Title: Protein arginine methyltransferase NDUFAF7, mitochondrial (Ndufaf7), Mus musculus

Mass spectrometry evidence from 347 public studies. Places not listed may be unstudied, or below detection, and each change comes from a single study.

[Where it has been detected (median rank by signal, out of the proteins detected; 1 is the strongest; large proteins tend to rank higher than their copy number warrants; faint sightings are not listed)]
KP-1 cells [no. 630 of 3600 (1 study)]
small intestine [no. 1200 of 6900 (1 study)]
kidney tubules [no. 1300 of 6100 (2 studies, 1100 to 1400)]
KPK cells [no. 1000 of 3700 (1 study)]
colon epithelium (Mus musculus with Citrobacter rodentium) [no. 1500 of 6300 (1 study)]
hepatoma cells [no. 1900 of 8600 (1 study)]
full-grown oocytes [no. 1300 of 3800 (2 studies, 1200 to 1300)]
adipose tissue [no. 1700 of 6500 (1 study)]
muscle [no. 1300 of 3500 (1 study)]
left ventricle [no. 1500 of 4800 (5 studies, 710 to 1700)]
right ventricle [no. 1500 of 4800 (4 studies, 740 to 1700)]
LLC cells [no. 1700 of 5500 (1 study)]
cardiomyocytes [no. 1400 of 3900 (2 studies, 910 to 2000)]
lung adenocarcinoma cells [no. 1700 of 5500 (1 study)]
right atrium [no. 1900 of 5500 (2 studies, 1800 to 2000)]
left atrium [no. 1900 of 5300 (2 studies, 1800 to 1900)]
heart left ventricle [no. 1700 of 4600 (2 studies, 1700 to 1800)]
kidney [no. 2000 of 5700 (19 studies, middle half 1500 to 2800)]
colon epithelial cells [no. 2100 of 6800 (3 studies, 1600 to 2300)]
hepatocytes [no. 2200 of 7100 (2 studies, 1900 to 2500)]
brown adipose tissue [no. 1800 of 4700 (8 studies, middle half 1400 to 2000)]
circle of Willis [no. 1700 of 4000 (1 study)]
1-cell embryo [no. 1400 of 2500 (1 study)]
heart [no. 1800 of 4300 (22 studies, middle half 1600 to 2100)]
MIN6 cells [no. 2100 of 5600 (2 studies, 1700 to 2500)]
immortalized macrophages [no. 2000 of 4900 (1 study)]
4-cell embryo [no. 1800 of 3600 (2 studies, 1400 to 2100)]
cortical cultures (Mus musculus with Human alphaherpesvirus 1) [no. 1900 of 4100 (1 study)]
B16-F10 cells [no. 2500 of 7400 (1 study)]
pancreatic cancer organoids [no. 2200 of 5100 (1 study)]
cortical cultures [no. 2000 of 4200 (1 study)]
midbrain [no. 2200 of 5100 (1 study)]
cortex [no. 2600 of 6700 (1 study)]
mini-oocytes [no. 2400 of 6000 (1 study)]
LM3 cells [no. 2400 of 5800 (1 study)]
brain endothelial cells [no. 2200 of 4900 (4 studies, 1500 to 3100)]
muscle-tendon junction [no. 1900 of 3400 (1 study)]
intestinal epithelial cells [no. 2700 of 7300 (1 study)]
primary hepatocytes [no. 2300 of 4900 (2 studies, 1800 to 2700)]
late 2-cell embryo [no. 2300 of 5200 (2 studies, 2100 to 2600)]
late 1-cell embryo [no. 2400 of 5200 (2 studies, 2000 to 2700)]
MII oocytes [no. 2400 of 5200 (2 studies, 2000 to 2700)]
C2C12 cells [no. 2600 of 6100 (2 studies, 2400 to 2700)]
mIMCD-3 cells [no. 2300 of 5100 (2 studies, 1500 to 3200)]
2-cell embryo [no. 1600 of 2200 (1 study)]
morula [no. 2200 of 4300 (2 studies, 2000 to 2300)]
primary neurons [no. 3200 of 9200 (1 study)]
Th2 cells [no. 2800 of 7200 (1 study)]
pancreatic epithelial cells [no. 2500 of 5400 (1 study)]
epididymal white adipose tissue [no. 2800 of 6700 (2 studies, 2300 to 3200)]
cancer-associated fibroblasts [no. 2500 of 5500 (1 study)]
CLU177 cells [no. 2200 of 4100 (1 study)]
Pfa1 cells [no. 2200 of 4100 (1 study)]
small intestine epithelium [no. 2400 of 4900 (1 study)]
cortical astrocytes [no. 2800 of 6500 (1 study)]
oocytes and preimplantation embryos [no. 1700 of 2600 (1 study)]
IMG microglial cells [no. 3000 of 7700 (2 studies, 2900 to 3200)]
fibroblasts [no. 2800 of 6400 (2 studies, 2600 to 2900)]
B cells [no. 2800 of 6800 (2 studies, 1600 to 4100)]
glomerulus [no. 2200 of 4200 (3 studies, 1800 to 2800)]
intestinal organoids [no. 2500 of 5300 (2 studies)]
pancreatic islets [no. 3000 of 7200 (4 studies, 2000 to 3300)]
lymph node T cells [no. 3000 of 7000 (1 study)]
oocytes [no. 2100 of 3700 (3 studies, 1700 to 2500)]
diaphragm [no. 2800 of 6100 (1 study)]
gastric epithelial cells [no. 2400 of 4400 (1 study)]
prefrontal cortex [no. 2800 of 6300 (2 studies, 2700 to 3000)]
hematopoietic progenitor cells [no. 2900 of 6600 (1 study)]
spinal cord stem cell cultures [no. 2500 of 4900 (1 study)]
round spermatids [no. 3100 of 7000 (1 study)]
activated splenocytes [no. 2600 of 5000 (1 study)]
inhibitory forebrain neurons [no. 2300 of 3800 (1 study)]
cortical neurons [no. 3000 of 6500 (4 studies, 2700 to 3500)]
kidney medullary cells [no. 2400 of 4200 (1 study)]
primary myoblasts [no. 2600 of 5000 (2 studies, 2100 to 3200)]
peritoneal macrophages [no. 3100 of 6800 (1 study)]
B16 cells [no. 2800 of 5600 (1 study)]
blastocyst [no. 2500 of 4400 (3 studies, 2000 to 3100)]
tendon [no. 2300 of 3600 (1 study)]
embryo [no. 2800 of 5400 (2 studies, 2000 to 3600)]
spinal cord neural stem cells [no. 2800 of 5400 (1 study)]
liver [no. 2900 of 5700 (43 studies, middle half 2400 to 3300)]
forebrain [no. 3300 of 7600 (1 study)]
ML-1 cells [no. 3200 of 7000 (1 study)]
soleus muscle [no. 2700 of 4900 (4 studies, 2300 to 3300)]
CD4+ T cells [no. 3200 of 7100 (5 studies, 2400 to 5100)]
splenic red pulp macrophages [no. 3100 of 6400 (1 study)]
N9 microglia [no. 3100 of 6300 (1 study)]
hippocampal neurons [no. 3400 of 7300 (2 studies, 3100 to 3700)]
cerebral cortex [no. 3300 of 6900 (6 studies, 3000 to 3700)]
embryonic fibroblasts [no. 3300 of 6800 (12 studies, middle half 2900 to 3600)]
bone marrow-derived macrophages [no. 3500 of 7800 (3 studies, 2400 to 4900)]
NIH-3T3 cells [no. 2800 of 4900 (5 studies, 1700 to 4000)]
cardiac outflow tract [no. 3200 of 6200 (1 study)]
nucleus accumbens [no. 2900 of 5400 (1 study)]
hippocampus [no. 3200 of 6300 (16 studies, middle half 2900 to 4000)]
immortalized bone marrow-derived macrophages [no. 2900 of 5100 (3 studies, 2500 to 2900)]
intestinal crypts [no. 2600 of 4100 (1 study)]
GT1-7 cells [no. 2600 of 4200 (1 study)]
stomach [no. 3600 of 8000 (2 studies, 2400 to 4900)]
Hepa 1-6 cells [no. 3600 of 7800 (1 study)]
subcutaneous white adipose tissue [no. 3400 of 6900 (2 studies, 3000 to 3900)]
CGR8 cells [no. 3200 of 6000 (1 study)]
activated B cells [no. 3700 of 7800 (2 studies, 3500 to 3900)]
AML cells [no. 3100 of 5600 (1 study)]
CD8+ T cells [no. 3500 of 6800 (9 studies, middle half 2700 to 4100)]
astrocytes [no. 3500 of 6800 (2 studies, 2200 to 4800)]
visceral adipose tissue [no. 3400 of 6300 (2 studies, 2500 to 4200)]
MH22a cells [no. 3400 of 6300 (1 study)]
subcutaneous adipose tissue [no. 3300 of 6200 (2 studies, 2500 to 4200)]
BMA3.1A7 cells [no. 3200 of 5500 (1 study)]
embryonic stem cells [no. 3200 of 5700 (13 studies, middle half 3000 to 3700)]
colon [no. 3800 of 8200 (4 studies, 1900 to 5200)]
NSC-34 cells [no. 3400 of 6300 (1 study)]
cortico-hippocampal neurons [no. 2700 of 3800 (1 study)]
skeletal muscle [no. 2900 of 4600 (5 studies, 1600 to 4600)]
BV-2 cells [no. 3400 of 6200 (3 studies, 2800 to 3900)]
hypothalamus [no. 3600 of 6700 (4 studies, 2900 to 4200)]
Hoxb8 progenitor cells [no. 3000 of 4800 (1 study)]
pancreatic cancer cells [no. 3700 of 7100 (1 study)]
spleen [no. 4000 of 8100 (7 studies, 2400 to 5700)]
spermatocytes [no. 3700 of 7000 (1 study)]
T cells [no. 3400 of 5700 (2 studies, 2200 to 4600)]
lung [no. 3600 of 6300 (7 studies, 1800 to 5100)]
brain [no. 3700 of 6600 (19 studies, middle half 3400 to 4300)]
cerebellum [no. 3500 of 6000 (3 studies, 3500 to 3700)]
mast cells [no. 3700 of 6600 (1 study)]
microglia [no. 3600 of 6100 (8 studies, middle half 2900 to 4100)]
aorta [no. 3200 of 4800 (1 study)]
blood progenitor cells [no. 4200 of 8300 (1 study)]
proximal colon [no. 3600 of 5900 (1 study)]
gastruloids [no. 3400 of 5500 (1 study)]
striatum [no. 3500 of 5800 (6 studies, 2300 to 6000)]
podocytes [no. 4000 of 7400 (1 study)]
cultured microglia [no. 3900 of 7000 (1 study)]
ovary [no. 3900 of 6900 (2 studies, 3700 to 4100)]
glomeruli [no. 4700 of 9700 (1 study)]
Th17 cells [no. 3700 of 6000 (1 study)]
cytotoxic T cells [no. 3900 of 6700 (4 studies, 3700 to 4100)]
muscle stem cells [no. 3700 of 5800 (2 studies, 3400 to 4000)]
dentate gyrus [no. 3300 of 4700 (1 study)]
distal colon [no. 3700 of 6000 (1 study)]
spermatogonia [no. 4100 of 7300 (1 study)]
lung fibroblasts [no. 4100 of 7100 (1 study)]
thalamus [no. 4600 of 8800 (1 study)]
thymus [no. 4400 of 8000 (1 study)]
MEF cells [no. 3500 of 5100 (1 study)]
Neuro-2a cells [no. 4200 of 7200 (2 studies, 3700 to 4700)]
RAW264.7 cells [no. 3900 of 6200 (1 study)]
Ba/F3 cells [no. 3800 of 5700 (1 study)]
dorsal root ganglion [no. 4600 of 7900 (3 studies, 2400 to 5000)]
somites [no. 4500 of 7500 (1 study)]
γδT17 cells [no. 4000 of 6100 (1 study)]
J774A.1 cells [no. 4000 of 5900 (1 study)]
head [no. 4000 of 5800 (1 study)]
testis [no. 4500 of 7200 (5 studies, 540 to 5400)]
thoracic aorta [no. 4800 of 7900 (1 study)]
anterior presomitic mesoderm [no. 4800 of 7500 (1 study)]
spinal cord macrophages [no. 5200 of 8400 (1 study)]
posterior presomitic mesoderm [no. 5000 of 7400 (1 study)]
intestine [no. 5200 of 8000 (1 study)]
gonadal white adipocytes [no. 5100 of 7600 (1 study)]

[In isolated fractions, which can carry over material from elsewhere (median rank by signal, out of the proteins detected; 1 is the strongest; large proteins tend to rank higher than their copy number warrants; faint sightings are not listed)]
heart, mitochondria [no. 350 of 3000 (1 study)]
mesothelial cells, membranes [no. 680 of 6000 (1 study)]
brown adipose tissue, mitochondria [no. 590 of 4300 (1 study)]
hepatic stellate cells, membranes [no. 1000 of 3900 (1 study)]
bone marrow, membranes [no. 1600 of 8500 (1 study)]
small intestinal epithelial cells, membranes [no. 1400 of 6400 (1 study)]
kidney, nuclear extract [no. 1700 of 7200 (1 study)]

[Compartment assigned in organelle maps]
mitochondrion [cortical neurons, liver, E14TG2a cells]

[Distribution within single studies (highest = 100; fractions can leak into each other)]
kidney 100, lung 12, spleen 2
BV-2 cells 100, microglia 35, cultured microglia 32
fractions of 4T1 cells: motile vesicles 100, blebbisomes 80, 2800 g pellet 25, large extracellular vesicles 12, down to small extracellular vesicles 4

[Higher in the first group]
anti-IgM (40 h) vs naive, in B cells purified from lymph nodes of adult C57BL/6 mice: 2.2× (n=3)
anti-IgM + anti-CD40 (40 h) vs naive, in B cells purified from lymph nodes of adult C57BL/6 mice: 2.1× (n=3)
anti-IgM + anti-CD40 + IL-4 (40 h) vs naive, in B cells purified from lymph nodes of adult C57BL/6 mice: 2× (n=3)
anti-IgM + IL-4 (40 h) vs naive, in B cells purified from lymph nodes of adult C57BL/6 mice: 1.7× (n=3)
CD3/CD28 stimulation for 48 h vs not stimulated, Foxk1 knockout, in CD8+ T cells from wild-type mice: 1.7× (n=4)
Lonp1 siRNA knockdown (48 h) vs non-targeting siRNA, in immortalized mouse embryonic fibroblasts: 2.5× (n=3)
Lonp1 siRNA knockdown vs non-targeting siRNA, both in Clpp knockout cells, in immortalized mouse embryonic fibroblasts: quantified only in CLPP KO + LONP1 KD (n=3)
48 h of epiblast-like cell induction vs untreated, in mouse embryonic stem cells (E14TG2a) differentiated towards epiblast-like cells: 1.8× (n=4)
72 h of epiblast-like cell induction vs untreated, in mouse embryonic stem cells (E14TG2a) differentiated towards epiblast-like cells: 2.4× (n=4)
Ssbp1 knockout vs control, in ultrapure mitochondria isolated from hearts of 17-week-old mice: 1.4× (n=5)
4 weeks vs 1 week of age, in kidney of C57BL/6J mice: 1.7× (n=10)
IMT vs vehicle, both on a high-fat diet, in liver tissue of adult male C57BL/6N mice on a high-fat diet: 1.6× (n=3)
liver-specific Lonp1 knockout vs wild type, in liver of mice: 3.2× (n=3)
valinomycin with oleic acid vs valinomycin alone, in mouse NIH-3T3 fibroblasts: quantified only in Valinomycin + oleic acid (n=3)
24 h 2D culture of primary hepatocytes vs whole liver, in primary hepatocytes isolated from liver of adult male C57BL/6NTac mice and 2D-cultured vs liver of adult male C57BL/6NTac mice: 7.3× (n=8)
zygotene vs leptotene spermatocytes, in sorted male germ cells from mouse testis: 2.7× (n=3)
early pachytene vs zygotene spermatocytes, in sorted male germ cells from mouse testis: 1.5× (n=3)
cold (5 °C) vs thermoneutral (30 °C), 3 weeks, in subcutaneous white adipose tissue of male C57BL/6J mice: 2.7× (n=5)

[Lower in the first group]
blastocyst vs full-grown oocyte, in blastocysts from C57BL/6J female x PWK/PhJ male mice, cultured in vitro from 8-cell embryos vs full-grown oocytes of C57BL/6J female mice: 3.7× (n=2)
Compound 27 Elovl1 inhibitor (7 days) vs vehicle, in membrane fraction of bone marrow cells from INR leukemic mice co-cultured with bone marrow endothelial cells: 2.6× (n=3)
Usp30 knockout vs wild type, IL-2 maintained, in in vitro activated cytotoxic T lymphocytes from mouse, maintained in IL-2: 2.1× (n=4)
Usp30 knockout vs wild type, both restimulated with anti-CD3 for 4.5 h, in in vitro activated cytotoxic T lymphocytes from mouse, maintained in IL-2: 2.9× (n=4)
Usp30 knockout vs wild type, both restimulated with anti-CD3 for 4.5 h plus cycloheximide, in in vitro activated cytotoxic T lymphocytes from mouse, maintained in IL-2: 3.7× (n=4)
48 h vs 0 h, in mouse embryonic stem cell-derived gastruloids: 1.8× (n=3)
96 h vs 0 h, in mouse embryonic stem cell-derived gastruloids: 1.9× (n=3)
120 h vs 0 h, in mouse embryonic stem cell-derived gastruloids: 2.3× (n=3)
AAV wild-type Rbm20 vs PBS, in wild-type mice, in hearts of mice: 1.3× (n=4)
day 4 neutrophils vs day 0 progenitors, control cells, in neutrophils differentiated from mouse Hoxb8 cells for 4 days vs mouse Hoxb8 cell-derived progenitors, before differentiation: 2.6× (n=3)
LPS (24 h) vs untreated, in wild type cells, in immortalized adult-derived mouse microglial (IMG) cells: 1.6× (n=3)
LPS (24 h) vs untreated, in Kdm5b knockout cells, in immortalized adult-derived mouse microglial (IMG) cells: 1.6× (n=3)
Pam3CSK4 priming then transfected Kdo2-lipid A vs untreated, in immortalized bone-marrow-derived macrophages from mice: 1.9× (n=3)
LPS (6 h) vs untreated, in MARCKS knockout cells, in immortalized mouse macrophages with CRISPR MARCKS knockout: 1.7× (n=3)
wild-type Citrobacter rodentium infection vs uninfected, in intestinal epithelial cells isolated from the colon of mice: 1.4× (n=2)
advanced NASH (fibrotic) vs normal, in liver of mice: 2× (n=8)
IgE and IL-4 vs untreated, in cultured primary mouse mast cells: quantified only in untreated (n=4)
4F mini-oocytes (day 21) vs in vivo fully grown oocytes, in oocyte-like cells (mini-oocytes) induced in culture from mouse embryonic stem cells vs fully grown oocytes collected from ovaries of mice: 3.1× (n=3)
8F mini-oocytes (day 21) vs in vivo fully grown oocytes, in oocyte-like cells (mini-oocytes) induced in culture from mouse embryonic stem cells vs fully grown oocytes collected from ovaries of mice: 2.2× (n=3)
cycloheximide vs control, in mouse NIH/3T3 fibroblasts: 6.4× (n=4)
postnatal day 5 vs day 2, in oocytes isolated from mouse ovaries: 1.7× (n=6)
heat stress vs control, in mouse RAW264.7 macrophage cells: 2.2× (n=3)
Pkp2 conditional knockout vs control, in right ventricle of mice: 1.3× (n=5)
high-fat diet vs control diet, in subcutaneous white adipose tissue of adult male C57BL/6 mice: 1.7× (n=6)
high-fat diet in low responders vs control diet, in subcutaneous white adipose tissue of adult male C57BL/6 mice: 1.7× (n=5)

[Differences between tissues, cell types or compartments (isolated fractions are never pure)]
MoVes vs small EVs, in extracellular vesicles from mouse 4T1 breast cancer cells: 29× higher (n=3)
MoVes vs large EVs, in extracellular vesicles from mouse 4T1 breast cancer cells: 7.4× higher (n=3)
kidney vs brain, in Mus musculus: 1.5× higher (n=2)
kidney vs liver, ZT4, in Mus musculus nuclear extract: 2.6× higher (n=3)
kidney vs liver, ZT7, in Mus musculus nuclear extract: 3.2× higher (n=3)
kidney vs liver, ZT10, in Mus musculus nuclear extract: 1.8× higher (n=3)
lobule layer 8 vs lobule layer 1, in hepatocytes sorted by CD73 and E-cadherin from mouse liver: 2.3× higher (n=5)
lung vs kidney, in Mus musculus: 9× lower (n=3)
lung vs liver, ZT10, in Mus musculus nuclear extract: 2× lower (n=3)
pDC vs cDC2, in Mus musculus: 2.2× lower (n=4)